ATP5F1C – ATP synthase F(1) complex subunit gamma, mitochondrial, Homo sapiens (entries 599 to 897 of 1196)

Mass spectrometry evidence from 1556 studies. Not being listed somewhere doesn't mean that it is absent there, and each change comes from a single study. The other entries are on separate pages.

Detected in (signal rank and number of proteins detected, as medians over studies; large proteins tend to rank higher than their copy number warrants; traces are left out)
  RS4;11 cells  no. 800 of 5800 (1 study)
  motor cortex  no. 590 of 3000 (1 study)
  1411H cells  no. 480 of 2100 (1 study)
  epidermis  no. 460 of 1900 (5 studies, 280 to 1100)
  MM6 cells  no. 820 of 5900 (1 study)
  anus  no. 540 of 2600 (1 study)
  DKFZ-BT40 cells  no. 800 of 5600 (1 study)
  N/TERT keratinocytes  no. 730 of 4700 (1 study)
  OE19 cells  no. 610 of 3200 (1 study)
  HBEC3-KT cells  no. 730 of 4600 (1 study)
  OMM2.5 cells  no. 620 of 3400 (1 study)
  glomeruli  no. 670 of 3800 (2 studies, 420 to 920)
  JSQ-3 cells  no. 620 of 3300 (1 study)
  A549 cells (Homo sapiens with Severe acute respiratory syndrome coronavirus 2)  no. 690 of 4100 (4 studies, 520 to 890)
  melanoma  no. 930 of 7300 (3 studies, 860 to 3200)
  skeletal muscle myotubes  no. 640 of 3400 (2 studies, 540 to 730)
  HEL cells  no. 810 of 5500 (1 study)
  circulating osteoprogenitor cells  no. 580 of 2900 (1 study)
  bone marrow stromal stem cells  no. 660 of 3700 (1 study)
  medulla oblongata  no. 590 of 2900 (1 study)
  HGEK-16 gingival keratinocytes (Homo sapiens with Aggregatibacter aphrophilus with Aggregatibacter actinomycetemcomitans)  no. 630 of 3300 (1 study)
  PL-21 cells  no. 840 of 5700 (1 study)
  H292 cells  no. 450 of 1700 (1 study)
  placental villi (Homo sapiens with Zika virus)  no. 630 of 3200 (1 study)
  cerebellar cortex  no. 370 of 1100 (2 studies, 250 to 500)
  H1688 cells  no. 520 of 2200 (1 study)
  prostate  no. 560 of 2500 (3 studies, 220 to 840)
  HGEK-16 gingival keratinocytes (Homo sapiens with Aggregatibacter aphrophilus)  no. 640 of 3300 (1 study)
  breast  no. 570 of 2600 (5 studies, 540 to 640)
  PLB-985 cells  no. 860 of 5900 (1 study)
  HGEK-16 gingival keratinocytes  no. 630 of 3100 (1 study)
  LNCaP-abl cells  no. 490 of 1900 (1 study)
  umbilical cord blood  no. 530 of 2200 (1 study)
  LN-229 cells  no. 500 of 2000 (2 studies, 210 to 800)
  KGN cells  no. 730 of 4100 (3 studies, 640 to 930)
  LM3 cells  no. 830 of 5300 (1 study)
  KM12L4a cells  no. 860 of 5600 (1 study)
  A549-ACE2 cells  no. 860 of 5700 (3 studies, 500 to 980)
  Burkitt lymphoma tumor  no. 800 of 4900 (1 study)
  SiHa cells (Homo sapiens with Human papillomavirus type 16)  no. 720 of 3900 (1 study)
  oral squamous cell carcinoma tissue  no. 470 of 1700 (1 study)
  OCI cells  no. 620 of 2900 (1 study)
  iris  no. 600 of 2800 (1 study)
  LPS141 cells  no. 940 of 6600 (1 study)
  lung microvascular endothelial cells  no. 780 of 4600 (1 study)
  meibomian gland carcinoma cells  no. 710 of 3800 (1 study)
  colon cancer cells  no. 900 of 6100 (1 study)
  C1R cells  no. 550 of 2200 (1 study)
  ABC-1 cells  no. 670 of 3300 (1 study)
  SW48 cells  no. 680 of 3400 (1 study)
  SKM-1 cells  no. 910 of 6000 (1 study)
  KG-1a cells  no. 910 of 6000 (1 study)
  ovarian carcinoma  no. 780 of 4400 (1 study)
  BT-474 cells  no. 900 of 5800 (4 studies, 460 to 2600)
  AC16 cells (Homo sapiens with Severe acute respiratory syndrome coronavirus 2)  no. 780 of 4400 (1 study)
  A549-hACE2 cells  no. 970 of 6700 (1 study)
  lymphoblastoid cells  no. 710 of 3600 (2 studies, 570 to 860)
  tonsil  no. 710 of 3600 (2 studies, 680 to 740)
  KBM-7 cells  no. 1000 of 7500 (1 study)
  dermis  no. 570 of 2300 (3 studies, 480 to 1300)
  synovial fibroblasts  no. 920 of 6000 (1 study)
  tubulointerstitium  no. 430 of 1300 (1 study)
  iPSC-derived retinal pigment epithelium  no. 1000 of 7600 (1 study)
  macrophages  no. 730 of 3600 (2 studies, 670 to 780)
  fibroblasts (Homo sapiens with Murine respirovirus)  no. 1000 of 7300 (1 study)
  pluripotent stem cell-derived neurons  no. 780 of 4100 (1 study)
  carotid atherosclerotic plaque  no. 670 of 3000 (2 studies, 520 to 820)
  RERF-LC-KJ cells  no. 700 of 3300 (1 study)
  WI-38 cells  no. 610 of 2500 (1 study)
  endometrium  no. 770 of 4000 (1 study)
  ACH-3P cells  no. 620 of 2600 (1 study)
  induced regulatory T cells  no. 720 of 3500 (1 study)
  H9 embryonic stem cells  no. 820 of 4600 (1 study)
  kidney tubules  no. 860 of 5000 (1 study)
  honeycomb cyst airway  no. 730 of 3500 (1 study)
  triple-negative breast cancer cells  no. 590 of 2300 (1 study)
  A549-ACE2 cells (Homo sapiens with Severe acute respiratory syndrome coronavirus 2)  no. 930 of 5700 (3 studies, 550 to 950)
  MRC-5 cells  no. 740 of 3500 (3 studies, 500 to 2200)
  lung  no. 660 of 2900 (10 studies, middle half 510 to 870)
  MDA-MB-468 cells  no. 930 of 5600 (5 studies, 630 to 1200)
  brain parenchyma  no. 300 of 570 (1 study)
  breast lobules  no. 380 of 900 (1 study)
  bone marrow reticulocytes  no. 520 of 1700 (1 study)
  2102Ep cells  no. 710 of 3200 (1 study)
  oocytes  no. 550 of 1900 (1 study)
  bone marrow-derived mesenchymal stromal cells  no. 320 of 650 (1 study)
  choroid plexus organoids  no. 1000 of 6300 (1 study)
  1321N1 cells  no. 1300 of 11000 (1 study)
  SEM cells  no. 1100 of 8100 (1 study)
  bronchial epithelial cells (Homo sapiens with Severe acute respiratory syndrome-related coronavirus)  no. 940 of 5400 (1 study)
  A549-hACE2 cells (Homo sapiens with Severe acute respiratory syndrome coronavirus 2)  no. 1000 of 6700 (1 study)
  sonicate fluid  no. 670 of 2700 (1 study)
  MDA-MB-231 cells  no. 860 of 4500 (37 studies, middle half 590 to 1000)
  exocrine pancreas parenchyma  no. 640 of 2500 (1 study)
  urothelial tumoroids  no. 790 of 3800 (1 study)
  THP-1 cells (Homo sapiens with Mycobacterium marinum)  no. 710 of 3100 (1 study)
  skin fibroblasts  no. 810 of 3900 (8 studies, middle half 480 to 990)
  embryoid bodies  no. 1100 of 7200 (1 study)
  urothelial tumor cells  no. 790 of 3700 (1 study)
  bronchial epithelial cells (Homo sapiens with Severe acute respiratory syndrome coronavirus 2)  no. 950 of 5400 (1 study)
  aortic valve  no. 800 of 3800 (1 study)
  trigeminal ganglion  no. 620 of 2300 (1 study)
  OVCAR-8 cells  no. 1000 of 6000 (3 studies, 450 to 2600)
  A549-ACE2 cells (Homo sapiens with Severe acute respiratory syndrome-related coronavirus)  no. 990 of 5700 (1 study)
  RPE1 cells  no. 730 of 3000 (5 studies, 480 to 1100)
  HBLAK cells  no. 650 of 2400 (1 study)
  chorionic villi  no. 450 of 1100 (2 studies, 360 to 540)
  mesenchymal stem cells  no. 920 of 4800 (4 studies, 120 to 1400)
  neural stem cell spheroids  no. 690 of 2600 (1 study)
  stratum corneum  no. 800 of 3500 (1 study)
  NB4 cells  no. 940 of 4900 (2 studies, 900 to 980)
  skin  no. 670 of 2400 (14 studies, middle half 400 to 770)
  H1975 cells  no. 740 of 3000 (1 study)
  C-28/I2 cells  no. 840 of 3800 (1 study)
  1BR3-hTERT cells  no. 1200 of 7400 (1 study)
  Hs 766T cells  no. 670 of 2400 (2 studies, 400 to 930)
  cartilage chondrocytes  no. 760 of 3100 (1 study)
  bronchial epithelial cells  no. 830 of 3700 (3 studies, 280 to 880)
  lung alveoli  no. 560 of 1700 (1 study)
  iPS cells  no. 790 of 3400 (5 studies, 530 to 890)
  SW1710 cells  no. 690 of 2500 (1 study)
  trophectoderm stem cells  no. 760 of 3000 (1 study)
  A1847 cells  no. 920 of 4400 (1 study)
  trophoblast stem cells  no. 1000 of 5200 (2 studies, 360 to 1600)
  activated CD4+ T cells  no. 820 of 3400 (1 study)
  SNU-423 cells  no. 1100 of 6600 (1 study)
  BxPC-3 cells  no. 810 of 3300 (3 studies, 710 to 810)
  UT-7 cells  no. 1100 of 5900 (1 study)
  uterosacral ligament  no. 420 of 870 (1 study)
  SK-BR-3 cells  no. 1100 of 5600 (3 studies, 650 to 1400)
  NCI-H1650 cells  no. 820 of 3300 (1 study)
  HUVEC-CS cells  no. 1100 of 5900 (1 study)
  PC-3 and PC-3M cells  no. 730 of 2600 (1 study)
  low-grade serous ovarian cancer cells  no. 830 of 3400 (1 study)
  HK-2 cells (Homo sapiens with Severe acute respiratory syndrome coronavirus 2)  no. 940 of 4300 (1 study)
  SCC61 cells  no. 820 of 3300 (1 study)
  decidua  no. 620 of 1900 (1 study)
  JJN-3 cells  no. 1300 of 8400 (1 study)
  endometrial stromal cells  no. 510 of 1300 (1 study)
  myoblasts (Homo sapiens with Zika virus)  no. 820 of 3300 (1 study)
  femoral artery  no. 870 of 3600 (1 study)
  PL45 cells  no. 720 of 2500 (1 study)
  ovarian clear cell carcinoma cells  no. 1100 of 6100 (1 study)
  SQ20B cells  no. 820 of 3200 (1 study)
  786-O cells  no. 630 of 1900 (2 studies, 430 to 840)
  carotid artery  no. 680 of 2200 (1 study)
  internal thoracic artery endothelial cells  no. 800 of 3000 (1 study)
  HPAC cells  no. 710 of 2400 (3 studies, 590 to 900)
  pancreatic tumor stroma  no. 640 of 1900 (1 study)
  HCA2 fibroblasts  no. 650 of 2000 (1 study)
  melanoma tumor  no. 770 of 2700 (1 study)
  endothelial cells  no. 770 of 2700 (2 studies, 440 to 1100)
  A-498 cells  no. 1100 of 5300 (2 studies, 1000 to 1200)
  vestibular schwannoma  no. 340 of 530 (1 study)
  451Lu cells  no. 940 of 4000 (1 study)
  OCI-Ly1 cells  no. 1300 of 7900 (1 study)
  HD-MB03 cells  no. 980 of 4300 (2 studies, 380 to 1600)
  neutrophils  no. 810 of 2900 (5 studies, 690 to 1400)
  ERα-CALUX cells  no. 1000 of 4700 (1 study)
  appendix  no. 680 of 2000 (1 study)
  SUIT-2 cells  no. 730 of 2300 (2 studies, 620 to 840)
  frontal lobe  no. 830 of 3000 (1 study)
  HPDE cells  no. 770 of 2500 (1 study)
  urinary bladder  no. 850 of 3100 (2 studies, 830 to 870)
  thrombus  no. 640 of 1800 (2 studies, 560 to 730)
  CFPAC-1 cells  no. 720 of 2200 (2 studies, 660 to 780)
  myoblasts  no. 810 of 2700 (2 studies, 760 to 860)
  iPSC-derived neural cells  no. 1400 of 8300 (1 study)
  foreskin fibroblasts  no. 860 of 3000 (3 studies, 700 to 1100)
  blood  no. 920 of 3400 (1 study)
  RT-112 cells  no. 800 of 2600 (1 study)
  WM-266-4 cells  no. 780 of 2500 (1 study)
  fibroblastic foci  no. 710 of 2000 (2 studies, 650 to 760)
  MCF7-TR cells  no. 890 of 3100 (1 study)
  glomerulus  no. 680 of 1800 (4 studies, 240 to 750)
  cervical squamous cell carcinoma cells  no. 1300 of 6300 (1 study)
  Tig120 fibroblasts  no. 940 of 3500 (1 study)
  lymph node  no. 720 of 2000 (1 study)
  ACHN cells  no. 940 of 3400 (1 study)
  mature scar  no. 600 of 1400 (1 study)
  VM-Cub-1 cells  no. 790 of 2400 (1 study)
  ECRF24 cells  no. 930 of 3300 (1 study)
  hTERT RPE-1 cells  no. 1400 of 7100 (3 studies, 900 to 1700)
  HK-2 cells  no. 1100 of 4600 (2 studies, 1000 to 1200)
  pleura  no. 1200 of 5500 (1 study)
  infrarenal aorta  no. 800 of 2300 (1 study)
  spinal cord  no. 480 of 820 (1 study)
  MDA-MB-435 cells  no. 750 of 2000 (1 study)
  NUGC cells  no. 790 of 2200 (1 study)
  HCC38 cells  no. 520 of 960 (1 study)
  differentiated SH-SY5Y cells  no. 610 of 1300 (1 study)
  exocrine pancreas  no. 1300 of 5800 (2 studies, 720 to 1800)
  Panc 10.05 cells  no. 1200 of 5500 (1 study)
  sputum  no. 800 of 2200 (2 studies, 750 to 840)
  Hs 578T cells  no. 1300 of 5600 (2 studies, 460 to 2100)
  teratoma  no. 990 of 3400 (1 study)
  AsPC-1 cells  no. 1100 of 4000 (3 studies, 340 to 2200)
  NCH82 cells  no. 870 of 2600 (1 study)
  MKN cells  no. 810 of 2200 (1 study)
  Caki-1 cells  no. 810 of 2200 (3 studies, 600 to 1000)
  OE33 cells  no. 1200 of 4600 (2 studies, 890 to 1400)
  medial ganglionic eminence  no. 480 of 760 (1 study)
  dental pulp stem cells  no. 1200 of 4400 (1 study)
  Capan-2 cells  no. 880 of 2400 (3 studies, 360 to 940)
  testis  no. 1100 of 3900 (2 studies, 930 to 1300)
  SU-DIPGXIII cells  no. 920 of 2600 (1 study)
  neuroblastoma cells  no. 950 of 2700 (2 studies, 820 to 1100)
  MDA-MB-231-LM2 cells  no. 1400 of 5600 (1 study)
  EBC-1 cells  no. 1300 of 5000 (2 studies, 1100 to 1400)
  intervertebral disc  no. 680 of 1400 (1 study)
  intestine  no. 890 of 2400 (2 studies, 360 to 1400)
  SET-2 cells  no. 1400 of 5900 (1 study)
  HFFF-TERT fibroblasts (Homo sapiens with human cytomegalovirus)  no. 1400 of 5800 (1 study)
  skeletal muscle organoids  no. 560 of 920 (1 study)
  MDA-MB-436 cells  no. 750 of 1600 (1 study)
  stem cell-derived cerebral organoids  no. 1400 of 5600 (1 study)
  MO3.13 cells  no. 800 of 1800 (4 studies, 440 to 1200)
  blood neutrophils  no. 1200 of 3800 (9 studies, middle half 720 to 1200)
  placenta  no. 760 of 1600 (3 studies, 400 to 1200)
  striatum  no. 550 of 840 (1 study)
  SUIT-2.028 cells  no. 800 of 1700 (1 study)
  lateral ganglionic eminence  no. 540 of 770 (1 study)
  metastatic tumor  no. 880 of 2100 (1 study)
  hCMEC/D3 cells  no. 1400 of 5500 (2 studies, 850 to 2000)
  semen  no. 820 of 1800 (1 study)
  cerebellar white matter  no. 580 of 890 (1 study)
  maternal-fetal contact region  no. 680 of 1200 (1 study)
  seminal vesicle  no. 830 of 1800 (1 study)
  pancreatic ductal adenocarcinoma cells  no. 740 of 1400 (1 study)
  H226 cells  no. 1100 of 3100 (1 study)
  HCCLM3 cells  no. 1500 of 5800 (1 study)
  OSU-CLL cells  no. 570 of 840 (1 study)
  RD cells (Homo sapiens with Enterovirus A71)  no. 1000 of 2600 (1 study)
  coronary artery smooth muscle cells  no. 1200 of 3600 (2 studies, 960 to 1400)
  small airway  no. 1000 of 2600 (1 study)
  RPTEC/TERT1 cells  no. 1200 of 3300 (2 studies, 960 to 1300)
  Caki-2 cells  no. 1100 of 3300 (1 study)
  HFF-1 cells (Homo sapiens with Monkeypox virus)  no. 1100 of 3000 (1 study)
  dental pulp  no. 610 of 870 (1 study)
  NBL-S cells  no. 1300 of 3900 (1 study)
  LOUCY cells  no. 1300 of 3600 (1 study)
  Patu-T cells  no. 1100 of 2800 (1 study)
  mammary gland  no. 650 of 950 (1 study)
  SW480 and SW620 cells  no. 1300 of 3700 (1 study)
  SiHa cells  no. 810 of 1400 (1 study)
  pancreatic cancer cell lines  no. 1300 of 3500 (1 study)
  NCM460 cells  no. 800 of 1300 (1 study)
  saliva (microbial community with Homo sapiens)  no. 730 of 1100 (1 study)
  lung airway cells  no. 850 of 1500 (1 study)
  kidney organoids  no. 1400 of 3800 (2 studies, 440 to 2300)
  LN-18 cells  no. 1100 of 2300 (1 study)
  epithelial cells  no. 1200 of 2900 (1 study)
  WPMY-1 cells  no. 1300 of 3100 (1 study)
  RC-K8 cells  no. 2000 of 7800 (1 study)
  HFF cells infected with parasites (Toxoplasma gondii with Homo sapiens)  no. 1500 of 4000 (1 study)
  outer annulus fibrosus  no. 900 of 1500 (1 study)
  epithelium overlying fibroblastic foci  no. 1200 of 2500 (1 study)
  bile  no. 1100 of 2000 (2 studies, 930 to 1200)
  NCI-H1568 cells  no. 2100 of 7200 (1 study)
  HCT-15 cells  no. 1900 of 5900 (2 studies, 490 to 3300)
  NLF cells  no. 1500 of 3600 (1 study)
  naive pluripotent stem cells  no. 1600 of 4300 (1 study)
  C-33 A cells  no. 920 of 1400 (1 study)
  Expi293F cells  no. 1500 of 3400 (1 study)
  ocular surface  no. 1100 of 1600 (1 study)
  RMG-1 cells  no. 1400 of 2500 (1 study)
  tear fluid  no. 1600 of 3200 (2 studies, 1000 to 2200)
  CHME3 cells  no. 1700 of 3800 (1 study)
  pancreatic stroma  no. 1300 of 2000 (1 study)
  uterine fluid  no. 1400 of 2400 (1 study)
  BeWo b30 cells  no. 1900 of 4000 (1 study)
  gingival crevicular fluid (Homo sapiens with microbial community)  no. 1500 of 2500 (1 study)
  lymphoma cell lines  no. 3200 of 9100 (1 study)

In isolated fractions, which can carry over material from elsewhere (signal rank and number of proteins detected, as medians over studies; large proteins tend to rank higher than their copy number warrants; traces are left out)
  K562 cells, mitochondria insoluble fraction  no. 14 of 2700 (1 study)
  U2OS cells, mitochondria-enriched membranes  no. 22 of 3900 (1 study)
  umbilical vein endothelial cells, mitochondria  no. 25 of 2900 (1 study)
  induced pluripotent stem cells, mitochondria-enriched membranes  no. 34 of 3300 (1 study)
  cerebral cortex, sarkosyl-insoluble fraction  no. 30 of 1800 (1 study)
  HAP1 cells, mitochondria  no. 39 of 2700 (1 study)
  U2OS cells, mitochondrial membranes  no. 50 of 3600 (1 study)
  fibroblasts, mitochondria-enriched membranes  no. 49 of 3100 (1 study)
  HEK293T cells, mitochondria  no. 50 of 2800 (3 studies, 23 to 79)
  K562 cells, mitochondria  no. 54 of 3100 (1 study)
  myeloma plasma cells, cell surface  no. 47 of 2000 (1 study)
  activated naive B cells, membranes  no. 20 of 290 (1 study)
  glioblastoma cells, mitochondria-associated membranes  no. 100 of 7500 (1 study)
  brain white matter, myelin  no. 92 of 4600 (1 study)
  RPMI 8226 cells, cell surface  no. 74 of 2900 (2 studies, 69 to 80)
  K562 cells, mitochondria soluble fraction  no. 66 of 2200 (1 study)
  substantia nigra, synaptosomes  no. 46 of 1100 (1 study)
  L363 cells, cell surface  no. 80 of 3000 (1 study)
  RS4;11 cells, cell surface  no. 76 of 2600 (1 study)
  substantia nigra, neuromelanin granules  no. 65 of 1800 (1 study)
  umbilical vein endothelial cells, mitochondria (Homo sapiens with Acinetobacter baumannii)  no. 84 of 2600 (1 study)
  HEK293F cells, microsomes  no. 120 of 3500 (1 study)
  HCT116 cells, mitochondria  no. 87 of 1900 (2 studies, 24 to 150)
  skeletal muscle, mitochondria-enriched fraction  no. 68 of 1100 (1 study)
  IMR-5 cells, plasma membrane  no. 140 of 4500 (1 study)
  EBV B lymphoblastoid cells, cell surface  no. 110 of 2700 (1 study)